Proteins co-immunoprecipitated with endogenous IGF2BP3 after on-bead RNase treatment versus control IgG in human HCT116 cells [1-425 of 1275]

IGF2BP3 is an RNA-binding protein that regulates mRNA stability and translation. Endogenous IGF2BP3 was immunoprecipitated with a rabbit polyclonal antibody from HCT116 colorectal carcinoma cells treated with DMSO vehicle for 4 h. The beads were washed with RNase I and RNase T1, removing partners that are held only through RNA. Enrichment is measured against a control rabbit IgG pull-down.

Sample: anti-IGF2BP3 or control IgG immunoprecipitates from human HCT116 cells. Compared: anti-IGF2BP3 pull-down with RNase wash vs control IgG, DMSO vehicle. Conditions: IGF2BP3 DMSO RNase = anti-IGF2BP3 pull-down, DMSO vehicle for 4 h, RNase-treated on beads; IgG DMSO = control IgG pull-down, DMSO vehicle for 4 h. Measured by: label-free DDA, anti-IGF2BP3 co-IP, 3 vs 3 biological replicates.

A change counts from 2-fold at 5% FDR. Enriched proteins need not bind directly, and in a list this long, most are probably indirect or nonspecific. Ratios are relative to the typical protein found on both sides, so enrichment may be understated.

Of 3152 proteins tested, 1275 were enriched.

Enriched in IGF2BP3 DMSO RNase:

| gene | protein id | factor | same direction in | q |
| --- | --- | --- | --- | --- |
| MKI67 | P46013 | 580x | 3/3 | 6e-07 |
| CLIP2 | Q9UDT6 | 510x | 3/3 | 7e-07 |
| UBASH3B | Q8TF42 | 340x | 3/3 | 6e-07 |
| IGF2BP3 | O00425 | 340x | 3/3 | 4e-07 |
| XPNPEP1 | Q9NQW7 | 240x | 3/3 | 7e-07 |
| ZNF609 | O15014 | 220x | 3/3 | 6e-07 |
| RAD18 | Q9NS91 | 170x | 3/3 | 4e-06 |
| CNTROB | Q8N137 | 170x | 3/3 | 7e-07 |
| LIN54 | Q6MZP7 | 160x | 3/3 | 2e-06 |
| SMARCA5 | O60264 | 150x | 3/3 | 1e-06 |
| FNBP4 | Q8N3X1 | 130x | 3/3 | 7e-07 |
| UBAP2 | Q5T6F2 | 120x | 3/3 | 6e-07 |
| NAV1 | Q8NEY1 | 97x | 3/3 | 7e-07 |
| RBBP6 | Q7Z6E9 | 96x | 3/3 | 6e-07 |
| CFAP410 | O43822 | 94x | 3/3 | 6e-07 |
| FXR1 | P51114 | 91x | 3/3 | 6e-07 |
| IGF2BP2 | Q9Y6M1 | 89x | 3/3 | 6e-07 |
| RBL1 | P28749 | 89x | 3/3 | 2e-06 |
| FXR2 | P51116 | 87x | 3/3 | 6e-07 |
| RBM28 | Q9NW13 | 84x | 3/3 | 6e-07 |
| NEK1 | Q96PY6 | 81x | 3/3 | 1e-06 |
| BRIX1 | Q8TDN6 | 78x | 3/3 | 1e-06 |
| FAM83B | Q5T0W9 | 75x | 3/3 | 1e-06 |
| SPDL1 | Q96EA4 | 75x | 3/3 | 1e-06 |
| DDX18 | Q9NVP1 | 72x | 3/3 | 6e-07 |
| ZNF638 | Q14966 | 65x | 3/3 | 0.0002 |
| RPL13A | P40429 | 61x | 3/3 | 7e-07 |
| RPL18 | Q07020 | 58x | 3/3 | 6e-07 |
| MARK1 | Q9P0L2 | 57x | 3/3 | 6e-06 |
| RPL4 | P36578 | 55x | 3/3 | 7e-07 |
| TASOR2 | Q5VWN6 | 55x | 3/3 | 5e-05 |
| HSD17B10 | Q99714 | 55x | 3/3 | 6e-07 |
| RPL19 | P84098 | 55x | 3/3 | 7e-07 |
| MICAL3 | Q7RTP6 | 53x | 3/3 | 0.0005 |
| U2SURP | O15042 | 53x | 3/3 | 1e-06 |
| RPL15 | P61313 | 52x | 3/3 | 7e-07 |
| PPAN | Q9NQ55 | 51x | 3/3 | 3e-06 |
| MBIP | Q9NS73 | 51x | 3/3 | 3e-06 |
| RPL6 | Q02878 | 51x | 3/3 | 6e-07 |
| NIFK | Q9BYG3 | 51x | 3/3 | 2e-06 |
| RPL7 | P18124 | 51x | 3/3 | 6e-07 |
| ACIN1 | Q9UKV3 | 50x | 3/3 | 1e-06 |
| FMR1 | Q06787 | 50x | 3/3 | 3e-06 |
| VANGL1 | Q8TAA9 | 50x | 3/3 | 2e-06 |
| RPL14 | P50914 | 49x | 3/3 | 6e-07 |
| RPL18A | Q02543 | 48x | 3/3 | 6e-07 |
| CSPP1 | Q1MSJ5 | 47x | 3/3 | 7e-06 |
| PRR14L | Q5THK1 | 47x | 3/3 | 7e-06 |
| RPL10 | P27635 | 47x | 3/3 | 6e-07 |
| RRS1 | Q15050 | 46x | 3/3 | 2e-06 |
| BMS1 | Q14692 | 46x | 3/3 | 2e-06 |
| MTSS2 | Q765P7 | 46x | 3/3 | 1e-05 |
| RSL1D1 | O76021 | 45x | 3/3 | 6e-07 |
| TOPBP1 | Q92547 | 44x | 3/3 | 1e-06 |
| UBAP2L | Q14157 | 44x | 3/3 | 7e-07 |
| RPL8 | P62917 | 43x | 3/3 | 6e-07 |
| PYM1 | Q9BRP8 | 43x | 3/3 | 6e-07 |
| RPL3 | P39023 | 43x | 3/3 | 7e-07 |
| POLR3D | P05423 | 41x | 3/3 | 6e-07 |
| YEATS2 | Q9ULM3 | 41x | 3/3 | 8e-06 |
| GFPT1 | Q06210 | 40x | 3/3 | 6e-07 |
| RBM33 | Q96EV2 | 38x | 3/3 | 1e-05 |
| SRFBP1 | Q8NEF9 | 37x | 3/3 | 2e-06 |
| SEPTIN10 | Q9P0V9 | 37x | 3/3 | 1e-06 |
| FN1 | P02751 | 36x | 3/3 | 7e-05 |
| CDC23 | Q9UJX2 | 35x | 3/3 | 7e-06 |
| CDC16 | Q13042 | 35x | 3/3 | 2e-05 |
| NOL6 | Q9H6R4 | 35x | 3/3 | 2e-06 |
| ANAPC2 | Q9UJX6 | 35x | 3/3 | 5e-06 |
| CKAP5 | Q14008 | 34x | 3/3 | 1e-06 |
| DDX51 | Q8N8A6 | 34x | 3/3 | 5e-06 |
| SPTY2D1 | Q68D10 | 34x | 3/3 | 3e-06 |
| PUS7 | Q96PZ0 | 33x | 3/3 | 3e-06 |
| RPL7A | P62424 | 33x | 3/3 | 7e-07 |
| RPL35A | P18077 | 33x | 3/3 | 3e-06 |
| FAM133B | Q5BKY9 | 33x | 3/3 | 2e-06 |
| RPL37 | P61927 | 33x | 3/3 | 1e-05 |
| RAVER1 | Q8IY67 | 32x | 3/3 | 6e-07 |
| ANAPC7 | Q9UJX3 | 32x | 3/3 | 2e-06 |
| RPL17 | P18621 | 32x | 3/3 | 7e-07 |
| POLR3B | Q9NW08 | 32x | 3/3 | 1e-06 |
| ANAPC1 | Q9H1A4 | 32x | 3/3 | 9e-06 |
| ARHGEF12 | Q9NZN5 | 31x | 3/3 | 1e-06 |
| CHERP | Q8IWX8 | 31x | 3/3 | 2e-06 |
| WDR36 | Q8NI36 | 30x | 3/3 | 1e-06 |
| POLR3E | Q9NVU0 | 30x | 3/3 | 2e-06 |
| PDCD11 | Q14690 | 30x | 3/3 | 0.0001 |
| PWP1 | Q13610 | 30x | 3/3 | 9e-06 |
| CDC27 | P30260 | 30x | 3/3 | 2e-06 |
| KAT2A | Q92830 | 30x | 3/3 | 7e-07 |
| RPL21 | P46778 | 30x | 3/3 | 1e-06 |
| DDX24 | Q9GZR7 | 30x | 3/3 | 7e-07 |
| CTTNBP2NL | Q9P2B4 | 29x | 3/3 | 4e-06 |
| ARL6IP4 | Q66PJ3 | 29x | 3/3 | 0.0001 |
| TBL3 | Q12788 | 28x | 3/3 | 1e-06 |
| ZC3H11A | O75152 | 28x | 3/3 | 1e-05 |
| RPL36 | Q9Y3U8 | 28x | 3/3 | 9e-07 |
| BBX | Q8WY36 | 28x | 3/3 | 4e-05 |
| GTPBP4 | Q9BZE4 | 28x | 3/3 | 1e-06 |
| ANAPC4 | Q9UJX5 | 28x | 3/3 | 3e-06 |
| RICTOR | Q6R327 | 28x | 3/3 | 9e-06 |
| ZC3H18 | Q86VM9 | 27x | 3/3 | 7e-06 |
| DIDO1 | Q9BTC0 | 27x | 3/3 | 2e-05 |
| SURF6 | O75683 | 27x | 3/3 | 1e-06 |
| EBNA1BP2 | Q99848 | 27x | 3/3 | 2e-05 |
| DDX21 | Q9NR30 | 27x | 3/3 | 9e-07 |
| DDX10 | Q13206 | 27x | 3/3 | 1e-05 |
| WDR3 | Q9UNX4 | 27x | 3/3 | 3e-06 |
| SFPQ | P23246 | 27x | 3/3 | 7e-07 |
| NAT10 | Q9H0A0 | 27x | 3/3 | 1e-06 |
| DDX31 | Q9H8H2 | 27x | 3/3 | 1e-06 |
| RPL27A | P46776 | 26x | 3/3 | 1e-06 |
| RPL32 | P62910 | 26x | 3/3 | 1e-06 |
| ALMS1 | Q8TCU4 | 26x | 3/3 | 2e-05 |
| CEP170 | Q5SW79 | 26x | 3/3 | 2e-06 |
| NOP2 | P46087 | 25x | 3/3 | 0.0005 |
| RRP15 | Q9Y3B9 | 25x | 3/3 | 2e-05 |
| AGAP3 | Q96P47 | 25x | 3/3 | 5e-06 |
| RBM17 | Q96I25 | 24x | 3/3 | 2e-06 |
| TIMP3 | P35625 | 24x | 3/3 | 5e-05 |
| CIZ1 | Q9ULV3 | 24x | 3/3 | 1e-06 |
| FTSJ3 | Q8IY81 | 24x | 3/3 | 0.0004 |
| SEPTIN7 | Q16181 | 23x | 3/3 | 4e-06 |
| RPL28 | P46779 | 23x | 3/3 | 2e-06 |
| GNL3 | Q9BVP2 | 23x | 3/3 | 1e-06 |
| RPL34 | P49207 | 23x | 3/3 | 1e-06 |
| RPL27 | P61353 | 23x | 3/3 | 2e-06 |
| KIF2C | Q99661 | 23x | 3/3 | 1e-05 |
| F13A1 | P00488 | 23x | 3/3 | 1e-05 |
| SEPTIN11 | Q9NVA2 | 23x | 3/3 | 3e-06 |
| RPL5 | P46777 | 23x | 3/3 | 1e-06 |
| RPLP0 | P05388 | 22x | 3/3 | 3e-06 |
| CP | P00450 | 22x | 3/3 | 2e-05 |
| USP54 | Q70EL1 | 22x | 3/3 | 3e-05 |
| TAF12 | Q16514 | 22x | 3/3 | 3e-06 |
| SEPTIN9 | Q9UHD8 | 22x | 3/3 | 1e-06 |
| MTCL2 | O94964 | 22x | 3/3 | 6e-06 |
| CCDC137 | Q6PK04 | 21x | 3/3 | 2e-05 |
| SEPTIN8 | Q92599 | 21x | 3/3 | 7e-06 |
| RPL13 | P26373 | 21x | 3/3 | 3e-06 |
| TPP2 | P29144 | 21x | 3/3 | 2e-06 |
| TBL2 | Q9Y4P3 | 21x | 3/3 | 1e-06 |
| SEPTIN2 | Q15019 | 21x | 3/3 | 2e-06 |
| RRP1B | Q14684 | 21x | 3/3 | 4e-05 |
| POLR3A | O14802 | 21x | 3/3 | 8e-06 |
| SAP18 | O00422 | 21x | 3/3 | 3e-06 |
| NPM3 | O75607 | 21x | 3/3 | 9e-06 |
| RPL31 | P62899 | 21x | 3/3 | 2e-06 |
| RPL30 | P62888 | 21x | 3/3 | 2e-06 |
| RPL26 | P61254 | 20x | 3/3 | 5e-06 |
| CWC22 | Q9HCG8 | 20x | 3/3 | 7e-06 |
| PNN | Q9H307 | 20x | 3/3 | 2e-06 |
| TAF10 | Q12962 | 19x | 3/3 | 7e-06 |
| TAF6 | P49848 | 19x | 3/3 | 1e-06 |
| EXOSC10 | Q01780 | 19x | 3/3 | 1e-06 |
| RFC1 | P35251 | 19x | 3/3 | 6e-06 |
| MORF4L1 | Q9UBU8 | 18x | 3/3 | 9e-06 |
| RPL9 | P32969 | 18x | 3/3 | 2e-06 |
| RBM34 | P42696 | 18x | 3/3 | 2e-05 |
| NPM1 | P06748 | 18x | 3/3 | 9e-06 |
| ATXN7 | O15265 | 17x | 3/3 | 9e-06 |
| SETX | Q7Z333 | 17x | 3/3 | 3e-05 |
| RNF41 | Q9H4P4 | 17x | 3/3 | 1e-05 |
| UTP18 | Q9Y5J1 | 17x | 3/3 | 1e-05 |
| PWP2 | Q15269 | 17x | 3/3 | 0.001 |
| RPS8 | P62241 | 17x | 3/3 | 9e-06 |
| WDR74 | Q6RFH5 | 17x | 3/3 | 0.0001 |
| NFRKB | Q6P4R8 | 17x | 3/3 | 1e-05 |
| POP1 | Q99575 | 17x | 3/3 | 3e-06 |
| HNRNPM | P52272 | 16x | 3/3 | 3e-06 |
| MELK | Q14680 | 16x | 3/3 | 9e-06 |
| R3HDM1 | Q15032 | 16x | 3/3 | 0.0001 |
| CHTOP | Q9Y3Y2 | 16x | 3/3 | 0.0002 |
| RPL24 | P83731 | 16x | 3/3 | 1e-05 |
| RPL35 | P42766 | 16x | 3/3 | 6e-06 |
| MAGEB2 | O15479 | 16x | 3/3 | 7e-06 |
| TGM2 | P21980 | 16x | 3/3 | 0.001 |
| RPL11 | P62913 | 15x | 3/3 | 3e-06 |
| APOE | P02649 | 15x | 3/3 | 0.0008 |
| SNAPC1 | Q16533 | 15x | 3/3 | 3e-05 |
| ANKHD1 | Q8IWZ3 | 15x | 3/3 | 6e-05 |
| NOL10 | Q9BSC4 | 15x | 3/3 | 9e-06 |
| RBBP4 | Q09028 | 15x | 3/3 | 2e-06 |
| NOP16 | Q9Y3C1 | 15x | 3/3 | 4e-05 |
| TSPYL1 | Q9H0U9 | 14x | 3/3 | 2e-05 |
| FAM98A | Q8NCA5 | 14x | 3/3 | 2e-05 |
| GNL2 | Q13823 | 14x | 3/3 | 1e-05 |
| WDR5 | P61964 | 14x | 3/3 | 5e-06 |
| CCNT1 | O60563 | 14x | 3/3 | 2e-05 |
| RPL37A | P61513 | 14x | 3/3 | 2e-05 |
| SRGAP1 | Q7Z6B7 | 14x | 3/3 | 0.0005 |
| RPS6 | P62753 | 14x | 3/3 | 2e-05 |
| MTDH | Q86UE4 | 14x | 3/3 | 3e-06 |
| PPP1R13L | Q8WUF5 | 14x | 3/3 | 2e-06 |
| MRTO4 | Q9UKD2 | 14x | 3/3 | 2e-05 |
| RBM5 | P52756 | 14x | 3/3 | 2e-05 |
| SNW1 | Q13573 | 14x | 3/3 | 8e-06 |
| RPL36AL | Q969Q0 | 14x | 3/3 | 0.0001 |
| MOV10 | Q9HCE1 | 14x | 3/3 | 3e-06 |
| STAU1 | O95793 | 13x | 3/3 | 2e-06 |
| TAF2 | Q6P1X5 | 13x | 3/3 | 0.0001 |
| DENND4C | Q5VZ89 | 13x | 3/3 | 2e-06 |
| RPS9 | P46781 | 13x | 3/3 | 5e-06 |
| GNL3L | Q9NVN8 | 13x | 3/3 | 2e-05 |
| RPL12 | P30050 | 13x | 3/3 | 2e-05 |
| ZNF121 | P58317 | 13x | 3/3 | 1e-05 |
| EXOSC2 | Q13868 | 13x | 3/3 | 2e-05 |
| MPHOSPH6 | Q99547 | 13x | 3/3 | 2e-05 |
| PHF3 | Q92576 | 13x | 3/3 | 0.004 |
| URB2 | Q14146 | 13x | 3/3 | 0.0003 |
| ZNF574 | Q6ZN55 | 13x | 3/3 | 3e-05 |
| APC | P25054 | 12x | 3/3 | 2e-05 |

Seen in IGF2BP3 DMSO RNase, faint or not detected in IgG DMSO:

| gene | protein id | replicates detected |
| --- | --- | --- |
| MRM1 | Q6IN84 | 3/3 |
| EIF2B5 | Q13144 | 3/3 |
| BACC1 | Q8IXM2 | 3/3 |
| DPY30 | Q9C005 | 3/3 |
| PPIL3 | Q9H2H8 | 3/3 |
| CDC26 | Q8NHZ8 | 3/3 |
| ARHGAP19 | Q14CB8 | 3/3 |
| TAF1 | P21675 | 3/3 |
| RELA | Q04206 | 3/3 |
| LACTB | P83111 | 3/3 |
| ENTR1 | Q96C92 | 3/3 |
| HMGXB4 | Q9UGU5 | 3/3 |
| NR3C1 | P04150 | 3/3 |
| ZNF205 | O95201 | 3/3 |
| SLX4 | Q8IY92 | 3/3 |
| NFKBIB | Q15653 | 3/3 |
| NADK | O95544 | 3/3 |
| KAT14 | Q9H8E8 | 3/3 |
| GEN1 | Q17RS7 | 3/3 |
| ZZZ3 | Q8IYH5 | 3/3 |
| SPATS2 | Q86XZ4 | 3/3 |
| ANAPC5 | Q9UJX4 | 3/3 |
| ZBTB24 | O43167 | 3/3 |
| SLX4IP | Q5VYV7 | 3/3 |
| EMSY | Q7Z589 | 3/3 |
| RERE | Q9P2R6 | 3/3 |
| PON3 | Q15166 | 3/3 |
| ANAPC10 | Q9UM13 | 3/3 |
| SPEN | Q96T58 | 3/3 |
| KLHL8 | Q9P2G9 | 3/3 |
| LIN9 | Q5TKA1 | 3/3 |
| MMP9 | P14780 | 3/3 |
| ELL | P55199 | 3/3 |
| NSD2 | O96028 | 3/3 |
| CEP83 | Q9Y592 | 3/3 |
| PLA2G7 | Q13093 | 3/3 |
| SON | P18583 | 3/3 |
| TAF4 | O00268 | 3/3 |
| SIN3B | O75182 | 3/3 |
| LIN37 | Q96GY3 | 3/3 |
| CEP72 | Q9P209 | 3/3 |
| PGLYRP2 | Q96PD5 | 3/3 |
| UBE2A | P49459 | 3/3 |
| RSL24D1 | Q9UHA3 | 3/3 |
| TAF5 | Q15542 | 3/3 |
| GATAD1 | Q8WUU5 | 3/3 |
| IGF2BP1 | Q9NZI8 | 3/3 |
| DGCR8 | Q8WYQ5 | 3/3 |
| PRICKLE3 | O43900 | 3/3 |
| PHF12 | Q96QT6 | 3/3 |
| DDX56 | Q9NY93 | 3/3 |
| AUNIP | Q9H7T9 | 3/3 |
| NPAT | Q14207 | 3/3 |
| RAD54B | Q9Y620 | 3/3 |
| REL | Q04864 | 3/3 |
| POC1B | Q8TC44 | 3/3 |
| DDX52 | Q9Y2R4 | 3/3 |
| NOC3L | Q8WTT2 | 3/3 |
| LIN52 | Q52LA3 | 3/3 |
| POLR3H | Q9Y535 | 3/3 |
| SAA4 | P35542 | 3/3 |
| SRPK2 | P78362 | 3/3 |
| ZCCHC7 | Q8N3Z6 | 3/3 |
| NFAT5 | O94916 | 3/3 |
| ENO3 | P13929 | 3/3 |
| MAK16 | Q9BXY0 | 3/3 |
| DDX59 | Q5T1V6 | 3/3 |
| KDM5A | P29375 | 3/3 |
| MYBL2 | P10244 | 3/3 |
| TAF9B | Q9HBM6 | 3/3 |
| CCDC59 | Q9P031 | 3/3 |
| EXOSC4 | Q9NPD3 | 3/3 |
| FERMT3 | Q86UX7 | 3/3 |
| TAF7 | Q15545 | 3/3 |
| DYNLL2 | Q96FJ2 | 3/3 |
| MUS81 | Q96NY9 | 3/3 |
| CRCP | O75575 | 3/3 |
| GRAMD4 | Q6IC98 | 3/3 |
| CEBPZ | Q03701 | 3/3 |
| USPL1 | Q5W0Q7 | 3/3 |
| TAF8 | Q7Z7C8 | 3/3 |
| NVL | O15381 | 3/3 |
| TADA2B | Q86TJ2 | 3/3 |
| TNRC18 | O15417 | 3/3 |
| KIF18A | Q8NI77 | 3/3 |
| TUBA1A | Q71U36 | 3/3 |
| MFAP4 | P55083 | 3/3 |
| ATXN7L1 | Q9ULK2 | 3/3 |
| F10 | P00742 | 3/3 |
| BAP1 | Q92560 | 3/3 |
| SIN3A | Q96ST3 | 3/3 |
| MPHOSPH8 | Q99549 | 3/3 |
| BRF1 | Q92994 | 3/3 |
| RPL7L1 | Q6DKI1 | 3/3 |
| ORC1 | Q13415 | 3/3 |
| EXOSC8 | Q96B26 | 3/3 |
| NSD1 | Q96L73 | 3/3 |
| BMI1 | P35226 | 3/3 |
| GTF2H3 | Q13889 | 3/3 |
| EXOSC1 | Q9Y3B2 | 3/3 |
| SUPT20H | Q8NEM7 | 3/3 |
| RRP1 | P56182 | 3/3 |
| SLX1A | Q9BQ83 | 3/3 |
| SINHCAF | Q9NP50 | 3/3 |
| NSA2 | O95478 | 3/3 |
| SBNO1 | A3KN83 | 3/3 |
| ZNF398 | Q8TD17 | 3/3 |
| STAU2 | Q9NUL3 | 3/3 |
| NFYC | Q13952 | 3/3 |
| PHC3 | Q8NDX5 | 3/3 |
| GTF2H2C | Q6P1K8 | 3/3 |
| RNF216 | Q9NWF9 | 3/3 |
| TMEM214 | Q6NUQ4 | 3/3 |
| USP36 | Q9P275 | 3/3 |
| HERC5 | Q9UII4 | 3/3 |
| NKTR | P30414 | 3/3 |
| ZSCAN31 | Q96LW9 | 3/3 |
| ZNF507 | Q8TCN5 | 3/3 |
| PAXBP1 | Q9Y5B6 | 3/3 |
| ZBTB33 | Q86T24 | 3/3 |
| SETD2 | Q9BYW2 | 3/3 |
| ZBTB11 | O95625 | 3/3 |
| TAF6L | Q9Y6J9 | 3/3 |
| ABT1 | Q9ULW3 | 3/3 |
| CASP8AP2 | Q9UKL3 | 3/3 |
| TICAM1 | Q8IUC6 | 3/3 |
| ZFX | P17010 | 3/3 |
| TTF1 | Q15361 | 3/3 |
| RBBP5 | Q15291 | 3/3 |
| POLR3F | Q9H1D9 | 3/3 |
| SMARCA1 | P28370 | 3/3 |
| TFDP1 | Q14186 | 3/3 |
| E2F4 | Q16254 | 3/3 |
| TADA1 | Q96BN2 | 3/3 |
| ZFP62 | Q8NB50 | 3/3 |
| CTR9 | Q6PD62 | 3/3 |
| TADA2A | O75478 | 3/3 |
| BDP1 | A6H8Y1 | 3/3 |
| CTCF | P49711 | 3/3 |
| ASXL2 | Q76L83 | 3/3 |
| SAP130 | Q9H0E3 | 3/3 |
| STRN3 | Q13033 | 3/3 |
| ZNF512 | Q96ME7 | 3/3 |
| MOB4 | Q9Y3A3 | 3/3 |
| SECISBP2 | Q96T21 | 3/3 |
| SEPTIN5 | Q99719 | 3/3 |
| POLR3G | O15318 | 3/3 |
| LCA5 | Q86VQ0 | 3/3 |
| FAM171A1 | Q5VUB5 | 3/3 |
| PPRC1 | Q5VV67 | 3/3 |
| AATF | Q9NY61 | 3/3 |
| AKAP17A | Q02040 | 3/3 |
| CENPB | P07199 | 3/3 |
| SLF1 | Q9BQI6 | 3/3 |
| CBX4 | O00257 | 3/3 |
| TBC1D15 | Q8TC07 | 3/3 |
| BRD10 | Q5HYC2 | 3/3 |
| SEPTIN6 | Q14141 | 3/3 |
| CIR1 | Q86X95 | 3/3 |
| KDM1B | Q8NB78 | 3/3 |
| ORC3 | Q9UBD5 | 3/3 |
| THOC7 | Q6I9Y2 | 3/3 |
| ZNF668 | Q96K58 | 3/3 |
| RNPC3 | Q96LT9 | 3/3 |
| SUPT7L | O94864 | 3/3 |
| ANKRD36C | Q5JPF3 | 3/3 |
| TOP3B | O95985 | 3/3 |
| PELP1 | Q8IZL8 | 3/3 |
| MAGEA3 | P43357 | 3/3 |
| TENT4B | Q8NDF8 | 3/3 |
| SPOUT1 | Q5T280 | 3/3 |
| FRMD6 | Q96NE9 | 3/3 |
| EAF1 | Q96JC9 | 3/3 |
| RAI1 | Q7Z5J4 | 3/3 |
| PHRF1 | Q9P1Y6 | 3/3 |
| DDX50 | Q9BQ39 | 3/3 |
| RCL1 | Q9Y2P8 | 3/3 |
| FZR1 | Q9UM11 | 3/3 |
| NSUN5 | Q96P11 | 3/3 |
| PHC2 | Q8IXK0 | 3/3 |
| PPIG | Q13427 | 3/3 |
| NMU | P48645 | 3/3 |
| STRIP1 | Q5VSL9 | 3/3 |
| MACROH2A2 | Q9P0M6 | 3/3 |
| RPP40 | O75818 | 3/3 |
| SFSWAP | Q12872 | 3/3 |
| MLLT10 | P55197 | 3/3 |
| STN1 | Q9H668 | 3/3 |
| SEPTIN3 | Q9UH03 | 3/3 |
| POC1A | Q8NBT0 | 3/3 |
| ICE1 | Q9Y2F5 | 3/3 |
| SIK3 | Q9Y2K2 | 3/3 |
| GEMIN7 | Q9H840 | 3/3 |
| SUGP2 | Q8IX01 | 3/3 |
| UTP23 | Q9BRU9 | 3/3 |
| USP16 | Q9Y5T5 | 3/3 |
| DUSP11 | O75319 | 3/3 |
| FBXO30 | Q8TB52 | 3/3 |
| DUSP5 | Q16690 | 3/3 |
| NOL8 | Q76FK4 | 3/3 |
| EME1 | Q96AY2 | 3/3 |
| ZNF48 | Q96MX3 | 3/3 |
| CDCA8 | Q53HL2 | 3/3 |
| TIMP2 | P16035 | 3/3 |
| MSI2 | Q96DH6 | 3/3 |
| NDEL1 | Q9GZM8 | 3/3 |
| ICE2 | Q659A1 | 3/3 |
| POLR2J | P52435 | 3/3 |
| RESF1 | Q9HCM1 | 3/3 |
| TAF3 | Q5VWG9 | 3/3 |
| ZNF770 | Q6IQ21 | 3/3 |
| CDC42EP2 | O14613 | 3/3 |
| GTF2H4 | Q92759 | 3/3 |

Even after RNase treatment, FXR1, FXR2 and IGF2BP2 remain strongly enriched, together with several ribosomal proteins and nucleolar RNA-processing factors such as RBM28, BRIX1 and DDX18. Because the antibody cross-reacts with IGF2BP2, that protein's enrichment may partly be direct capture.